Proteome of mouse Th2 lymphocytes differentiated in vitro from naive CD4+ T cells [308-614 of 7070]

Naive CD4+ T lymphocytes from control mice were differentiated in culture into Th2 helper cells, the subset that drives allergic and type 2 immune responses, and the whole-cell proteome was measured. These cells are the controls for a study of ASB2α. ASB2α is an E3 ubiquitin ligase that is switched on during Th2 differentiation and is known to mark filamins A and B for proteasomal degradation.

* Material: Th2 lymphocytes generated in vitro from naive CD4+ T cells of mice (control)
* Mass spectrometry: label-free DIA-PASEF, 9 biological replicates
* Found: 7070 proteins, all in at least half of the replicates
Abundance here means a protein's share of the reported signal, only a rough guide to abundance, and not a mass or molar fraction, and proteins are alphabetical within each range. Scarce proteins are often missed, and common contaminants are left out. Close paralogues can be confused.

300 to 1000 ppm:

| Gene name | Name |
| --- | --- |
| Acaa2 | 3-ketoacyl-CoA thiolase, mitochondrial |
| Acadl | Long-chain specific acyl-CoA dehydrogenase, mitochondrial |
| Acin1 | Apoptotic chromatin condensation inducer in the nucleus |
| Actn1 | Alpha-actinin-1 |
| Actr2 | Actin-related protein 2 |
| Actr3 | Actin-related protein 3 |
| Ahcyl1 | S-adenosylhomocysteine hydrolase-like protein 1 |
| Ahcyl2 | Putative adenosylhomocysteinase 3 |
| Ak2 | Adenylate kinase 2, mitochondrial |
| Aldh18a1 | Delta-1-pyrroline-5-carboxylate synthase |
| Ankrd44 | Serine/threonine-protein phosphatase 6 regulatory ankyrin repeat subunit B |
| Ap2b1 | AP-2 complex subunit beta |
| Api5 | Apoptosis inhibitor 5 |
| Arcn1 | Coatomer subunit delta |
| Arhgap45 | Rho GTPase-activating protein 45 |
| Arhgdia | Rho GDP-dissociation inhibitor 1 |
| Arhgdib | Rho GDP-dissociation inhibitor 2 |
| Arhgef1 | Rho guanine nucleotide exchange factor (GEF) 1 |
| Arpc1b | Actin-related protein 2/3 complex subunit 1B |
| Arpc3 | Actin-related protein 2/3 complex subunit 3 |
| Asns | Asparagine synthetase [glutamine-hydrolyzing] |
| Ass1 | Argininosuccinate synthase |
| Atp2a2 | Sarcoplasmic/endoplasmic reticulum calcium ATPase 2 |
| Atp5c1 | ATP synthase subunit gamma |
| Atp5pb | ATP synthase peripheral stalk subunit b, mitochondrial |
| Baz1b | Tyrosine-protein kinase BAZ1B |
| Bcap31 | B-cell receptor-associated protein 31 |
| Cand1 | Cullin-associated NEDD8-dissociated protein 1 |
| Capg | Macrophage-capping protein |
| Capn1 | Calpain-1 catalytic subunit |
| Capza1 | F-actin-capping protein subunit alpha |
| Cars1 | Cysteine--tRNA ligase, cytoplasmic |
| Ccar2 | Cell cycle and apoptosis regulator protein 2 |
| Cdc42 | Cell division control protein 42 homolog |
| Celf2 | CUGBP Elav-like family member 2 |
| Chmp4b | Charged multivesicular body protein 4b |
| Ckap5 | Cytoskeleton-associated protein 5 |
| Clic1 | Chloride intracellular channel protein 1 |
| Cnot1 | CCR4-NOT transcription complex subunit 1 |
| Copb1 | Coatomer subunit beta |
| Copb2 | Coatomer subunit beta' |
| Coro7 | Coronin-7 |
| Cotl1 | Coactosin-like protein |
| Csde1 | Cold shock domain-containing protein E1 |
| Cse1l | Exportin-2 |
| Cyb5a | Cytochrome b5 |
| Cyfip2 | Cytoplasmic FMR1-interacting protein 2 |
| Ddb1 | DNA damage-binding protein 1 |
| Ddt | D-dopachrome decarboxylase |
| Ddx19a | ATP-dependent RNA helicase DDX19A |
| Ddx46 | Probable ATP-dependent RNA helicase DDX46 |
| Def6 | Differentially expressed in FDCP 6 |
| Dhx15 | ATP-dependent RNA helicase DHX15 |
| Diaph1 | Protein diaphanous homolog 1 |
| Dnaja1 | DnaJ homolog subfamily A member 1 |
| Dnm2 | Dynamin-2 |
| Dnm2 | Dynamin-2 |
| Dock8 | Dedicator of cytokinesis protein 8 |
| Dpysl2 | Dihydropyrimidinase-related protein 2 |
| Efhd2 | EF hand domain containing 2 |
| Eif3b | Eukaryotic translation initiation factor 3 subunit B |
| Eif3e | Eukaryotic translation initiation factor 3 subunit E |
| Eif3i | Eukaryotic translation initiation factor 3 subunit I |
| Eif4e | Eukaryotic translation initiation factor 4E |
| Eif4g2 | Eukaryotic translation initiation factor 4 gamma 2 |
| Eif5a2 | Eukaryotic translation initiation factor 5A-2 |
| Eif5b | Eukaryotic translation initiation factor 5B |
| Ewsr1 | RNA-binding protein EWS |
| Fabp5 | Fatty acid-binding protein 5 |
| Fam162a | Protein FAM162A |
| Fdps | Farnesyl pyrophosphate synthase |
| Fkbp3 | Peptidyl-prolyl cis-trans isomerase FKBP3 |
| Flnb | Filamin-B |
| Fmnl1 | Formin-like protein 1 |
| Fubp1 | Far upstream element-binding protein 2 |
| Fus | RNA-binding protein FUS |
| Fyb1 | FYN-binding protein 1 |
| G3bp1 | Ras GTPase-activating protein-binding protein 1 |
| Galk1 | Galactokinase |
| Gart | Trifunctional purine biosynthetic protein adenosine-3 |
| Glud1 | Glutamate dehydrogenase 1, mitochondrial |
| Gmps | GMP synthase [glutamine-hydrolyzing] |
| Gnai3 | Guanine nucleotide-binding protein G(i) subunit alpha-3 |
| Got1 | Aspartate aminotransferase, cytoplasmic |
| Grap2 | GRB2-related adaptor protein 2 |
| Grb2 | Growth factor receptor-bound protein 2 |
| Gsn | Gelsolin |
| Gspt1 | Eukaryotic peptide chain release factor GTP-binding subunit ERF3A |
| Gspt2 | Eukaryotic peptide chain release factor GTP-binding subunit ERF3B |
| Gvin1 | Interferon-induced very large GTPase 1 |
| Gzma | Granzyme A |
| H2-K1 | H-2 class I histocompatibility antigen, K-B alpha chain |
| Hadha | Trifunctional enzyme subunit alpha, mitochondrial |
| Hadhb | Trifunctional enzyme subunit beta, mitochondrial |
| Hcfc1 | Host cell factor 1 |
| Hdac1 | Histone deacetylase 1 |
| Hdac2 | Histone deacetylase 2 |
| Hdgf | Hepatoma-derived growth factor |
| Hdlbp | Vigilin |
| Heatr1 | HEAT repeat-containing protein 1 |
| Hk1 | Hexokinase-1 |
| Hk2 | Hexokinase-2 |
| Hnrnpc | Heterogeneous nuclear ribonucleoproteins C1/C2 |
| Hnrnpd | Heterogeneous nuclear ribonucleoprotein D0 |
| Hnrnph2 | Heterogeneous nuclear ribonucleoprotein H2 |
| Hnrnpr | Heterogeneous nuclear ribonucleoprotein R |
| Hp1bp3 | Heterochromatin protein 1-binding protein 3 |
| Hspe1 | 10 kDa heat shock protein, mitochondrial |
| Hsph1 | Heat shock protein 105 kDa |
| Huwe1 | E3 ubiquitin-protein ligase HUWE1 |
| Iars1 | Isoleucine--tRNA ligase, cytoplasmic |
| Ide | Insulin degrading enzyme |
| Idh3a | Isocitrate dehydrogenase |
| Il16 | Pro-interleukin-16 |
| Ilf3 | Interleukin enhancer binding factor 3 |
| Immt | MICOS complex subunit Mic60 |
| Inpp5d | Phosphatidylinositol 3,4,5-trisphosphate 5-phosphatase 1 |
| Ipo5 | Importin-5 |
| Iqgap2 | Ras GTPase-activating-like protein IQGAP2 |
| Itgb2 | Integrin beta-2 |
| Itgb3 | Integrin beta-3 |
| Kars1 | Lysine--tRNA ligase |
| Kif15 | Kinesin-like protein KIF15 |
| Ktn1 | Kinectin |
| Lars1 | Leucine--tRNA ligase, cytoplasmic |
| Lasp1 | LIM and SH3 domain protein 1 |
| Lig1 | DNA ligase 1 |
| Lmnb2 | Lamin-B2 |
| Lonp1 | Lon protease homolog, mitochondrial |
| Luc7l | Putative RNA-binding protein Luc7-like 1 |
| Luc7l2 | Putative RNA-binding protein Luc7-like 2 |
| Macf1 | Microtubule-actin cross-linking factor 1, isoforms 1/2/3/4 |
| Macroh2a1 | Core histone macro-H2A.1 |
| Map4 | Microtubule-associated protein 4 |
| Mapk1 | Mitogen-activated protein kinase 1 |
| Mapre1 | Microtubule-associated protein RP/EB family member 1 |
| Mars1 | Methionine--tRNA ligase, cytoplasmic |
| Mat2a | S-adenosylmethionine synthase isoform type-2 |
| Msh6 | DNA mismatch repair protein Msh6 |
| Mta2 | Metastasis-associated protein MTA2 |
| Mtrex | Exosome RNA helicase MTR4 |
| Myl6 | Myosin light polypeptide 6 |
| Myo1g | Unconventional myosin-Ig |
| Naa15 | N(alpha)-acetyltransferase 15, NatA auxiliary subunit |
| Nap1l4 | Nucleosome assembly protein 1-like 4 |
| Nars | Asparagine--tRNA ligase, cytoplasmic |
| Nasp | Nuclear autoantigenic sperm protein |
| Ncapd2 | Condensin complex subunit 1 |
| Nfatc2 | Nuclear factor of activated T-cells, cytoplasmic 2 |
| Nop2 | NOP2 nucleolar protein |
| Nop56 | Nucleolar protein 56 |
| Nop58 | Nucleolar protein 58 |
| Nsf | Vesicle-fusing ATPase |
| Nsun2 | RNA cytosine C(5)-methyltransferase NSUN2 |
| Nucb1 | Nucleobindin-1 |
| Nup205 | Nucleoporin 205 |
| Nup93 | Nuclear pore complex protein Nup93 |
| Nup98 | Nuclear pore complex protein Nup98-Nup96 |
| Ogdh | 2-oxoglutarate dehydrogenase complex component E1 |
| Ola1 | Obg-like ATPase 1 |
| Oxct1 | Succinyl-CoA:3-ketoacid coenzyme A transferase 1, mitochondrial |
| Pabpc4 | Polyadenylate-binding protein |
| Pafah1b1 | Platelet-activating factor acetylhydrolase IB subunit beta |
| Park7 | Parkinson disease protein 7 homolog |
| Parp1 | Poly [ADP-ribose] polymerase |
| Pcna | Proliferating cell nuclear antigen |
| Pdia6 | Protein disulfide-isomerase A6 |
| Pdlim1 | PDZ and LIM domain protein 1 |
| Pds5a | Sister chromatid cohesion protein PDS5 homolog A |
| Pds5b | Sister chromatid cohesion protein PDS5 homolog B |
| Pfas | Phosphoribosylformylglycinamidine synthase |
| Pfkl | ATP-dependent 6-phosphofructokinase, liver type |
| Phb1 | Prohibitin 1 |
| Plin3 | Perilipin-3 |
| Polr2a | DNA-directed RNA polymerase II subunit RPB1 |
| Ppp1ca | Serine/threonine-protein phosphatase PP1-alpha catalytic subunit |
| Ppp1cb | Serine/threonine-protein phosphatase PP1-beta catalytic subunit |
| Ppp1cc | Serine/threonine-protein phosphatase PP1-gamma catalytic subunit |
| Prkcsh | Glucosidase 2 subunit beta |
| Prrc2c | Protein PRRC2C |
| Psip1 | PC4 and SFRS1-interacting protein |
| Psma1 | Proteasome subunit alpha type-1 |
| Psma6 | Proteasome subunit alpha type-6 |
| Psmb1 | Proteasome subunit beta type-1 |
| Psmb4 | Proteasome subunit beta type-4 |
| Psmb8 | Proteasome subunit beta type-8 |
| Psmc1 | 26S proteasome regulatory subunit 4 |
| Psmc2 | 26S proteasome regulatory subunit 7 |
| Psmc3 | 26S proteasome regulatory subunit 6A |
| Psmc6 | 26S proteasome regulatory subunit 10B |
| Psmd1 | 26S proteasome non-ATPase regulatory subunit 1 |
| Psmd12 | 26S proteasome non-ATPase regulatory subunit 12 |
| Psmd6 | 26S proteasome non-ATPase regulatory subunit 6 |
| Psmd7 | 26S proteasome non-ATPase regulatory subunit 7 |
| Psme1 | Proteasome activator complex subunit 1 |
| Psph | Phosphoserine phosphatase |
| Ptbp3 | Polypyrimidine tract binding protein 3 |
| Ptpn6 | Tyrosine-protein phosphatase non-receptor type 6 |
| Pygb | Glycogen phosphorylase, brain form |
| Qars1 | Glutamine--tRNA ligase |
| Rap1a | Ras-related protein Rap-1A |
| Rap1b | Ras-related protein Rap-1b |
| Rars1 | Arginine--tRNA ligase, cytoplasmic |
| Raver1 | Ribonucleoprotein PTB-binding 1 |
| Rbbp7 | Histone-binding protein RBBP7 |
| Rbm14 | RNA-binding protein 14 |
| Rbm3 | RNA-binding protein 3 |
| Rbmx | RNA-binding motif protein, X chromosome |
| Rbmxl1 | RNA binding motif protein, X-linked-like-1 |
| Rbpj | Recombining binding protein suppressor of hairless |
| Rpa1 | Replication protein A 70 kDa DNA-binding subunit |
| Rpl12 | Large ribosomal subunit protein uL11 |
| Rpl17 | Large ribosomal subunit protein uL22 |
| Rpl18 | Large ribosomal subunit protein eL18 |
| Rpl19 | Large ribosomal subunit protein eL19 |
| Rpl22 | Large ribosomal subunit protein eL22 |
| Rpl31 | 60S ribosomal protein L31 |
| Rpl34 | Large ribosomal subunit protein eL34 |
| Rpl35 | Large ribosomal subunit protein uL29 |
| Rpl35a | Large ribosomal subunit protein eL33 |
| Rpl36 | Large ribosomal subunit protein eL36 |
| Rpl36a | Large ribosomal subunit protein eL42 |
| Rpl9 | 60S ribosomal protein L9 |
| Rplp0 | Large ribosomal subunit protein uL10 |
| Rpn2 | Dolichyl-diphosphooligosaccharide--protein glycosyltransferase subunit 2 |
| Rps10 | Small ribosomal subunit protein eS10 |
| Rps13 | Small ribosomal subunit protein uS15 |
| Rps21 | Small ribosomal subunit protein eS21 |
| Rps23 | Small ribosomal subunit protein uS12 |
| Rps24 | Small ribosomal subunit protein eS24 |
| Rps27 | 40S ribosomal protein S27 |
| Rps29 | Small ribosomal subunit protein uS14 |
| Rps5 | Small ribosomal subunit protein uS7 |
| Rps6 | Small ribosomal subunit protein eS6 |
| Rps8 | Small ribosomal subunit protein eS8 |
| Rrm1 | Ribonucleoside-diphosphate reductase large subunit |
| Rrp12 | RRP12-like protein |
| Rsl1d1 | Ribosomal L1 domain-containing protein 1 |
| Rtcb | RNA-splicing ligase RtcB homolog |
| Ruvbl1 | RuvB-like 1 |
| Ruvbl2 | RuvB-like 2 |
| Sae1 | SUMO-activating enzyme subunit 1 |
| Samhd1 | Deoxynucleoside triphosphate triphosphohydrolase SAMHD1 |
| Sarnp | SAP domain-containing ribonucleoprotein |
| Sars1 | Serine--tRNA ligase, cytoplasmic |
| Sdha | Succinate dehydrogenase [ubiquinone] flavoprotein subunit, mitochondrial |
| Sec23b | Protein transport protein Sec23B |
| Septin7 | Septin |
| Septin9 | Septin-9 |
| Sf3a1 | Splicing factor 3A subunit 1 |
| Sf3b2 | Splicing factor 3B subunit 2 |
| Sh3kbp1 | SH3 domain-containing kinase-binding protein 1 |
| Slc25a12 | Electrogenic aspartate/glutamate antiporter SLC25A12, mitochondrial |
| Slc3a2 | Amino acid transporter heavy chain SLC3A2 |
| Smc3 | Structural maintenance of chromosomes protein 3 |
| Smchd1 | Structural maintenance of chromosomes flexible hinge domain-containing protein 1 |
| Snrpb | Small nuclear ribonucleoprotein-associated protein B |
| Snrpd2 | Small nuclear ribonucleoprotein Sm D2 |
| Snrpg | Small nuclear ribonucleoprotein G |
| Snw1 | SNW domain-containing protein 1 |
| Spcs2 | Signal peptidase complex subunit 2 |
| Srp72 | Signal recognition particle subunit SRP72 |
| Srpk1 | SRSF protein kinase 1 |
| Srrt | Serrate RNA effector molecule homolog |
| Srsf3 | Serine/arginine-rich splicing factor 3 |
| Srsf7 | Serine/arginine-rich splicing factor 7 |
| Ssrp1 | FACT complex subunit SSRP1 |
| St13 | Hsc70-interacting protein |
| Stat1 | Signal transducer and activator of transcription |
| Stat3 | Signal transducer and activator of transcription 3 |
| Stat5a | Signal transducer and activator of transcription 5A |
| Stat5b | Signal transducer and activator of transcription 5B |
| Sub1 | Activated RNA polymerase II transcriptional coactivator p15 |
| Sugt1 | Protein SGT1 homolog |
| Supt16 | FACT complex subunit SPT16 |
| Supt5h | Transcription elongation factor SPT5 |
| Syncrip | Heterogeneous nuclear ribonucleoprotein Q |
| Tap2 | Antigen peptide transporter 2 |
| Tapbp | Tapasin |
| Tardbp | TAR DNA-binding protein 43 |
| Tars1 | Threonine--tRNA ligase 1, cytoplasmic |
| Tcea1 | Transcription elongation factor A protein 1 |
| Tecr | Very-long-chain enoyl-CoA reductase |
| Tgm2 | Protein-glutamine gamma-glutamyltransferase 2 |
| Tmpo | Lamina-associated polypeptide 2, isoforms alpha/zeta |
| Top1 | DNA topoisomerase 1 |
| Tpm1 | Tropomyosin 1, alpha |
| Tpm4 | Tropomyosin alpha-4 chain |
| Tpp2 | Tripeptidyl-peptidase 2 |
| Tpt1 | Translationally-controlled tumor protein |
| Tra2b | Transformer-2 protein homolog beta |
| Trim28 | Transcription intermediary factor 1-beta |
| Tubb1 | Tubulin beta-1 chain |
| Tufm | Elongation factor Tu, mitochondrial |
| Ube2n | Ubiquitin-conjugating enzyme E2 N |
| Ubr4 | E3 ubiquitin-protein ligase UBR4 |
| Ubtf | Nucleolar transcription factor 1 |
| Upf1 | Regulator of nonsense transcripts 1 |
| Uqcrc2 | Cytochrome b-c1 complex subunit 2, mitochondrial |
| Usp9x | Ubiquitin carboxyl-terminal hydrolase 9X |
| Vasp | Vasodilator-stimulated phosphoprotein |
| Xpo1 | Exportin-1 |
| Xrn2 | 5'-3' exoribonuclease 2 |
| Ybx3 | Y-box-binding protein 3 |
| Ywhag | 14-3-3 protein gamma |
| Zap70 | Tyrosine-protein kinase ZAP-70 |
| Zyx | Zyxin |